## Sus scrofa Leucine-rich repeat-containing protein 7 (LRRC7) [A0A5G2RIM1]

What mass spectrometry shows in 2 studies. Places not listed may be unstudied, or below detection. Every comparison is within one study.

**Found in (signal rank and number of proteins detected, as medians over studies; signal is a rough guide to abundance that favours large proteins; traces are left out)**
- caudate nucleus; no. 1500 of 5100 (1 study)
- heart left ventricle; no. 1400 of 3500 (1 study)
- cerebral cortex; no. 2700 of 4600 (1 study)